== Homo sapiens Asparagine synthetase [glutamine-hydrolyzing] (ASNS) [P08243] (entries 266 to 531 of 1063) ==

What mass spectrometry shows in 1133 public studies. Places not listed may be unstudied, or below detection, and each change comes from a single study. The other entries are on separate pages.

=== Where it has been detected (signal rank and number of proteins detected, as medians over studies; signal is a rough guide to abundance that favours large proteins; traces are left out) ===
  ACHN cells | no. 830 of 3400 (1 study)
  blood outgrowth endothelial cells | no. 1300 of 8300 (1 study)
  neural stem cells | no. 1300 of 8400 (2 studies, 1200 to 1400)
  HaCaT cells (Homo sapiens with Human alphaherpesvirus 1) | no. 1100 of 5800 (1 study)
  iPSC-derived neuronal cells | no. 1300 of 7600 (1 study)
  iPSC-derived neurons | no. 1200 of 6800 (6 studies, 420 to 2100)
  lymphoblastoid cells | no. 870 of 3600 (2 studies, 740 to 1000)
  WaGa cells (Homo sapiens with Merkel cell polyomavirus) | no. 940 of 4200 (1 study)
  CD8+ CAR-T cells | no. 1200 of 6400 (1 study)
  2102Ep cells | no. 830 of 3200 (1 study)
  HCT-15 cells | no. 1100 of 5900 (2 studies, 510 to 1700)
  pancreas | no. 880 of 3600 (6 studies, 300 to 3600)
  SUP-T1 cells | no. 820 of 3100 (1 study)
  epithelial cells | no. 790 of 2900 (1 study)
  HPAF-II cells | no. 770 of 2700 (3 studies, 560 to 770)
  lung endothelial cells | no. 1400 of 8500 (1 study)
  MNT-1 cells | no. 1100 of 5800 (2 studies, 1100 to 1200)
  HaCaT cells | no. 1100 of 5800 (5 studies, 450 to 1200)
  CD4+ T cells | no. 1300 of 7700 (3 studies, 870 to 2300)
  Burkitt lymphoma tumor | no. 1000 of 4900 (1 study)
  786-O cells | no. 520 of 1200 (2 studies, 37 to 1000)
  iPSC-derived cortical neurons | no. 1100 of 5500 (2 studies, 1100 to 1200)
  HepG2 cells | no. 1200 of 6400 (18 studies, middle half 790 to 2100)
  luminal progenitor cells | no. 1200 of 5800 (1 study)
  Caco-2 cells (Homo sapiens with Severe acute respiratory syndrome coronavirus 2) | no. 1100 of 5100 (4 studies, 930 to 1300)
  HEL cells | no. 1100 of 5500 (1 study)
  PC-3 and PC-3M cells | no. 780 of 2600 (1 study)
  A673 cells | no. 1200 of 5900 (2 studies, 150 to 2200)
  dermal fibroblasts | no. 1200 of 5700 (9 studies, middle half 740 to 1500)
  C3A cells | no. 910 of 3400 (1 study)
  urothelial tumor cells | no. 940 of 3700 (1 study)
  T24 cells | no. 1400 of 7700 (2 studies, 800 to 1900)
  MV4-11 cells | no. 1200 of 6300 (6 studies, 600 to 3000)
  MO3.13 cells | no. 700 of 2000 (3 studies, 320 to 1100)
  myoblasts | no. 810 of 2700 (2 studies, 550 to 1100)
  iPSC-derived neural stem cells (Homo sapiens with Zika virus) | no. 610 of 1500 (1 study)
  SKM-1 cells | no. 1200 of 6000 (1 study)
  PL45 cells | no. 790 of 2500 (1 study)
  OCI-AML2 cells | no. 1200 of 5200 (2 studies, 460 to 1800)
  foreskin fibroblasts | no. 1100 of 4900 (2 studies, 750 to 1500)
  143B cells | no. 1100 of 4500 (1 study)
  umbilical vein endothelial cells | no. 1200 of 5400 (3 studies, 530 to 1900)
  iPSC-derived astrocytes | no. 1300 of 6900 (2 studies, 1000 to 1600)
  Calu-3 cells (Homo sapiens with Severe acute respiratory syndrome coronavirus 2) | no. 1400 of 7400 (4 studies, 940 to 2800)
  Huh7 xenograft tumor (Homo sapiens with Mus musculus) | no. 1100 of 4400 (1 study)
  MOLM-13 cells | no. 1100 of 4800 (4 studies, 470 to 1500)
  VM-Cub-1 cells | no. 810 of 2400 (1 study)
  SK-N-BE(2) cells (Homo sapiens with Human alphaherpesvirus 3) | no. 1200 of 5600 (1 study)
  triple-negative breast cancer cells | no. 790 of 2300 (1 study)
  MCF7 cells | no. 1100 of 4400 (34 studies, middle half 620 to 1500)
  CFPAC-1 cells | no. 790 of 2300 (1 study)
  MD55A3 cells | no. 1500 of 7700 (1 study)
  HK-2 cells | no. 1100 of 4600 (2 studies, 440 to 1800)
  A549-ACE2 cells (Homo sapiens with Severe acute respiratory syndrome-related coronavirus) | no. 1300 of 5700 (1 study)
  bone marrow mesenchymal stem cells | no. 1100 of 4000 (3 studies, 910 to 1600)
  enteroids | no. 1300 of 6300 (1 study)
  THP-1 cells (Homo sapiens with Semliki Forest virus) | no. 1200 of 4900 (1 study)
  glioblastoma cells | no. 1400 of 6400 (5 studies, 330 to 1900)
  Mast97 cells | no. 1600 of 8700 (1 study)
  WPMY-1 cells | no. 940 of 3100 (1 study)
  LS1034 cells | no. 1500 of 7900 (1 study)
  MCF10A cells | no. 1300 of 5600 (9 studies, middle half 870 to 1700)
  HL-60 cells | no. 1200 of 4600 (6 studies, 270 to 1600)
  Huh7 cells (Homo sapiens with MERS coronavirus) | no. 1400 of 6900 (1 study)
  H9 embryonic stem cells | no. 1200 of 4600 (1 study)
  H1792 cells | no. 930 of 2900 (1 study)
  kidney endothelial cells | no. 1600 of 8500 (1 study)
  ECRF24 cells | no. 990 of 3300 (1 study)
  HPAC cells | no. 850 of 2400 (3 studies, 520 to 1300)
  activated CD4+ T cells | no. 1000 of 3400 (1 study)
  KBM-7 cells | no. 1500 of 7500 (1 study)
  patient-derived glioblastoma cells | no. 1100 of 4100 (1 study)
  HCC1937 cells | no. 1100 of 4100 (1 study)
  HD-MB03 cells | no. 1200 of 4300 (2 studies, 1100 to 1200)
  Capan-2 cells | no. 1100 of 3700 (2 studies, 680 to 1500)
  BT-549 cells | no. 1400 of 5900 (4 studies, 120 to 1400)
  LS174T cells | no. 1200 of 4700 (2 studies, 600 to 1800)
  DAOY cells | no. 1400 of 5900 (2 studies, 1300 to 1500)
  Ewing sarcoma xenograft tumors (Homo sapiens with Mus musculus) | no. 1300 of 5600 (1 study)
  Calu-3 cells | no. 1500 of 7400 (2 studies, 890 to 2200)
  H1944 cells | no. 920 of 2700 (1 study)
  SK-N-BE(2) cells | no. 1500 of 6600 (2 studies, 1200 to 1700)
  urothelial tumoroids | no. 1100 of 3800 (1 study)
  C-33 A cells | no. 670 of 1400 (1 study)
  lentoid bodies | no. 1700 of 8700 (1 study)
  SK-N-BE(2)-C cells | no. 1200 of 4700 (1 study)
  AGS cells | no. 1300 of 5300 (3 studies, 1200 to 1600)
  dermal microvascular endothelial cells | no. 1500 of 6700 (2 studies, 1000 to 1900)
  Caki-2 cells | no. 1000 of 3300 (1 study)
  cancer-associated fibroblasts | no. 1500 of 6700 (2 studies, 390 to 2600)
  SD-1 cells | no. 1400 of 5700 (1 study)
  jejunal enteroids | no. 1500 of 6700 (1 study)
  AMO-1 cells | no. 1200 of 3900 (2 studies, 1000 to 1300)
  NUGC cells | no. 880 of 2200 (1 study)
  THP-1 cells | no. 1400 of 5500 (14 studies, middle half 590 to 1600)
  glioblastoma stem cells | no. 1100 of 3400 (1 study)
  U251 cells | no. 1400 of 5400 (3 studies, 460 to 2300)
  colon organoids | no. 1600 of 7500 (1 study)
  PNT1A cells | no. 1400 of 5300 (1 study)
  CD4+ CAR-T cells | no. 1400 of 5100 (1 study)
  K029A cells | no. 1600 of 6600 (1 study)
  A549 cells (Homo sapiens with Severe acute respiratory syndrome coronavirus 2) | no. 1200 of 4100 (4 studies, 870 to 1500)
  astrocytes | no. 1200 of 4000 (3 studies, 1000 to 3200)
  A549 cells (Homo sapiens with Human adenovirus C serotype 5) | no. 1400 of 5600 (1 study)
  myoblasts (Homo sapiens with Zika virus) | no. 1100 of 3300 (1 study)
  LNCaP-abl cells | no. 840 of 1900 (1 study)
  RCC4 cells | no. 1500 of 6300 (1 study)
  IMR-90 cells | no. 1700 of 7500 (1 study)
  SK-MEL-2 cells | no. 1600 of 6600 (1 study)
  JHOC-5 cells | no. 1600 of 6900 (2 studies, 490 to 2800)
  IGROV1 cells | no. 1400 of 5200 (1 study)
  HSMM-C3 cells | no. 1300 of 4100 (1 study)
  LPS141 cells | no. 1600 of 6600 (1 study)
  OVCAR-8 cells | no. 1600 of 6300 (2 studies, 1500 to 1700)
  KM12 cells | no. 1500 of 5500 (2 studies)
  trophectoderm stem cells | no. 1100 of 3000 (1 study)
  HUVEC | no. 1800 of 7500 (4 studies, 1200 to 2800)
  JJN-3 cells | no. 1900 of 8400 (1 study)
  cerebral organoids | no. 1600 of 6100 (7 studies, 350 to 2100)
  RPE1 cells | no. 1100 of 3000 (5 studies, 860 to 1900)
  cholangiocytes | no. 1800 of 7500 (1 study)
  hepatic stellate cells | no. 1600 of 6400 (1 study)
  cardiac organoids | no. 1500 of 5100 (2 studies, 1200 to 1800)
  pancreatic islets | no. 1400 of 4700 (3 studies, 370 to 1800)
  breast cell lines | no. 1000 of 2300 (1 study)
  SK-MEL-28 cells | no. 2200 of 11000 (1 study)
  iPSC-derived midbrain dopaminergic neurons | no. 1700 of 6800 (2 studies, 1300 to 2200)
  Merkel cell carcinoma xenograft tumor (Homo sapiens with Mus musculus) | no. 2200 of 11000 (1 study)
  cortical organoids | no. 1500 of 4900 (4 studies, 730 to 2100)
  brainstem organoids | no. 1200 of 3000 (1 study)
  NB1 cells | no. 1900 of 8300 (2 studies, 1200 to 2700)
  articular chondrocytes | no. 1800 of 7200 (1 study)
  RH36 cells | no. 1400 of 4300 (1 study)
  bone marrow plasma cells | no. 1500 of 4900 (2 studies, 1300 to 1700)
  intestinal epithelial cell monolayers | no. 1600 of 5500 (1 study)
  adipose-derived stem cells | no. 1200 of 3100 (1 study)
  CHME3 cells | no. 1300 of 3800 (1 study)
  HepAD38 cells | no. 1400 of 4400 (1 study)
  pancreatic β-like cell spheroids | no. 1100 of 2400 (1 study)
  telencephalic organoids | no. 1700 of 5900 (1 study)
  pluripotent stem cell-derived neurons | no. 1400 of 4100 (1 study)
  diffuse intrinsic pontine glioma cells | no. 1100 of 2600 (1 study)
  PeTa cells | no. 1400 of 3700 (1 study)
  skin fibroblasts | no. 1500 of 4300 (8 studies, middle half 1000 to 2200)
  hippocampal graft (Homo sapiens with Mus musculus) | no. 2000 of 7600 (1 study)
  iPSC-derived cardiomyocytes | no. 1600 of 4700 (4 studies, 680 to 2600)
  cultured breast cell line | no. 1900 of 6900 (1 study)
  T cells | no. 1400 of 3900 (6 studies, 95 to 1600)
  H1975 cells | no. 1200 of 3000 (1 study)
  double-positive cells | no. 1700 of 5800 (1 study)
  cardiac endothelial cells | no. 2100 of 8400 (1 study)
  skin organoid epidermis | no. 1900 of 7100 (1 study)
  Hs 766T cells | no. 1100 of 2100 (1 study)
  neurons | no. 1800 of 5800 (1 study)
  SK-N-SH cells (Homo sapiens with Severe acute respiratory syndrome coronavirus 2) | no. 1600 of 4600 (1 study)
  SU.86.86 cells | no. 2100 of 7900 (1 study)
  HGEK-16 gingival keratinocytes (Homo sapiens with Aggregatibacter actinomycetemcomitans) | no. 1400 of 3300 (1 study)
  LM3 cells | no. 1700 of 5300 (1 study)
  EGI-1 cells | no. 1800 of 5800 (1 study)
  MOLT-16 cells | no. 1400 of 3400 (1 study)
  MKN45 cells | no. 1200 of 2400 (1 study)
  breast | no. 1800 of 5900 (1 study)
  KGN cells | no. 1500 of 4100 (3 studies, 920 to 2400)
  GP2d cells | no. 1900 of 6200 (1 study)
  myotubes | no. 1400 of 3500 (2 studies, 710 to 2100)
  MUTZ-3 cells | no. 1600 of 4200 (1 study)
  SQ20B cells | no. 1400 of 3200 (1 study)
  OMM2.3 cells | no. 1400 of 3300 (1 study)
  brain | no. 1900 of 6300 (1 study)
  lung | no. 2300 of 8800 (3 studies, 1800 to 3700)
  HFF-1 cells | no. 1700 of 4700 (4 studies, 1500 to 1900)
  SEM cells | no. 2200 of 8100 (1 study)
  HGEK-16 gingival keratinocytes (Homo sapiens with Aggregatibacter aphrophilus) | no. 1400 of 3300 (1 study)
  iPSC-derived neural stem cells (Homo sapiens with Dengue virus) | no. 980 of 1500 (1 study)
  HMC3 cells | no. 2300 of 8100 (2 studies, 1300 to 3300)
  UPMD2 cells | no. 1400 of 3200 (1 study)
  PANC-1 and stellate cell co-culture | no. 1200 of 2200 (1 study)
  HFF-1 cells (Homo sapiens with Human betaherpesvirus 5) | no. 1800 of 5100 (1 study)
  A1847 cells | no. 1700 of 4400 (1 study)
  cortical neurons | no. 1200 of 2200 (1 study)
  VL-17A cells | no. 2000 of 6100 (1 study)
  iPSC-derived neural stem cells | no. 1000 of 1500 (1 study)
  pancreatic neuroendocrine neoplasm | no. 2200 of 7000 (1 study)
  MM6 cells | no. 2000 of 5900 (1 study)
  stem cell-derived islets | no. 1800 of 4700 (1 study)
  OV231 cells | no. 2200 of 7200 (1 study)
  BEAS-2B cells | no. 1900 of 5200 (2 studies, 1800 to 2100)
  skeletal muscle myotubes | no. 1600 of 3400 (2 studies, 1400 to 1800)
  iPSC-derived neural cells | no. 2500 of 8300 (1 study)
  JSQ-3 cells | no. 1500 of 3300 (1 study)
  low-density neutrophils | no. 1500 of 3200 (1 study)
  ES-2 cells | no. 1900 of 4800 (1 study)
  ABC-1 cells | no. 1600 of 3300 (1 study)
  induced regulatory T cells | no. 1600 of 3500 (1 study)
  SF188 cells | no. 1500 of 2800 (1 study)
  SK-N-SH cells (Homo sapiens with West Nile virus) | no. 1600 of 3200 (1 study)
  pelvis | no. 2100 of 5400 (1 study)
  Huh-7 Lunet cells | no. 1500 of 2700 (1 study)
  medulloblastoma | no. 2500 of 7700 (2 studies, 2000 to 3000)
  THP-1 macrophages (Homo sapiens with Vaccinia virus) | no. 2400 of 7200 (1 study)
  neural stem cell spheroids | no. 1500 of 2600 (1 study)
  retinal pigment epithelium | no. 2400 of 7100 (1 study)
  synovial fibroblasts | no. 2200 of 6000 (1 study)
  BeWo b30 cells | no. 1800 of 4000 (1 study)
  bronchial epithelial cells (Homo sapiens with Severe acute respiratory syndrome coronavirus 2) | no. 2100 of 5400 (1 study)
  pancreatic stroma | no. 1300 of 2000 (1 study)
  hTERT RPE-1 cells | no. 2500 of 7100 (3 studies, 860 to 2600)
  451Lu cells | no. 1900 of 4000 (1 study)
  SK-BR-3 cells | no. 2200 of 5700 (2 studies, 540 to 3900)
  NLF cells | no. 1800 of 3600 (1 study)
  THP-1 macrophages | no. 2200 of 5500 (5 studies, 2000 to 3500)
  HGEK-16 gingival keratinocytes (Homo sapiens with Aggregatibacter aphrophilus with Aggregatibacter actinomycetemcomitans) | no. 1700 of 3300 (1 study)
  LGG275 astrocytoma cells | no. 2200 of 5300 (1 study)
  sperm | no. 2200 of 5000 (3 studies, 2000 to 2200)
  AC16 cells (Homo sapiens with Severe acute respiratory syndrome coronavirus 2) | no. 2000 of 4400 (1 study)
  HGEK-16 gingival keratinocytes | no. 1700 of 3100 (1 study)
  substantia nigra | no. 2200 of 5200 (1 study)
  adrenal gland | no. 2400 of 6300 (1 study)
  endothelial colony forming cells | no. 2800 of 8300 (1 study)
  midbrain organoids | no. 2000 of 4400 (2 studies, 1600 to 2400)
  SK-N-SH cells (Homo sapiens with Japanese encephalitis virus) | no. 1700 of 3200 (1 study)
  KYSE-270 cells | no. 2800 of 8300 (1 study)
  TT cells | no. 2800 of 8100 (1 study)
  stem cell-derived cardiomyocyte aggregates | no. 2000 of 4000 (1 study)
  LX-2 cells | no. 2700 of 7300 (2 studies, 2500 to 2800)
  endothelial cells | no. 2100 of 4300 (1 study)
  BT12 cells | no. 1500 of 2400 (1 study)
  SW1710 cells | no. 1600 of 2500 (1 study)
  blastocyst | no. 2400 of 5800 (1 study)
  SIG-M5 cells | no. 2400 of 5800 (1 study)
  prostate cancer organoids | no. 2700 of 7100 (1 study)
  RPTEC/TERT1 cells | no. 2000 of 4000 (1 study)
  WI-38 cells | no. 1600 of 2500 (1 study)
  exocrine pancreas parenchyma | no. 1600 of 2500 (1 study)
  coronary artery endothelial cells | no. 2200 of 4800 (2 studies, 1900 to 2500)
  OCI-AML5 cells | no. 2500 of 5900 (1 study)
  white matter | no. 2200 of 4700 (2 studies, 1800 to 2700)
  PLB-985 cells | no. 2500 of 5900 (1 study)
  breast tumor | no. 2400 of 5700 (2 studies, 1800 to 3100)
  iPSC-derived podocytes | no. 1900 of 3400 (1 study)
  EBC-1 cells | no. 2800 of 7100 (1 study)
  NCI-H292 cells | no. 2500 of 6000 (1 study)
  colon goblet cells | no. 2700 of 6800 (1 study)
  Mono-Mac-6 cells | no. 2600 of 6000 (1 study)
  medulloblastoma tumor | no. 3000 of 8300 (1 study)
  HFE145 cells | no. 1600 of 2400 (1 study)
  ovarian tumor | no. 3000 of 8100 (2 studies, 2500 to 3500)
  OKF6/TERT1 cells | no. 2100 of 4100 (1 study)
  testis | no. 2500 of 5700 (1 study)
  ReN-derived astrocytes | no. 1600 of 2300 (1 study)
  transplanted colon organoids | no. 2300 of 4700 (1 study)
  tumor | no. 2700 of 6200 (1 study)
  metastatic pancreatic ductal adenocarcinoma tumor | no. 2800 of 7000 (1 study)
  cartilage chondrocytes | no. 1900 of 3100 (1 study)
  SCC61 cells | no. 2000 of 3300 (1 study)
  bronchial epithelial cells (Homo sapiens with Severe acute respiratory syndrome-related coronavirus) | no. 2500 of 5400 (1 study)
  UPMM2 cells | no. 1900 of 3000 (1 study)
  Kasumi-1 cells | no. 2300 of 4500 (3 studies, 1600 to 2400)
  liver metastasis | no. 2900 of 7000 (1 study)
  lung tumor | no. 2600 of 5700 (4 studies, 1700 to 4800)
  OECM-1 cells | no. 2800 of 6700 (1 study)
  iPSC-derived retinal pigment epithelium | no. 3000 of 7600 (1 study)
  colon | no. 2700 of 5800 (2 studies, 2000 to 3300)
  MOLT-4 cells | no. 2600 of 5600 (2 studies, 1500 to 3700)
  liver sinusoidal endothelial cells | no. 2900 of 6800 (1 study)
  vertebra bone marrow | no. 2600 of 5400 (1 study)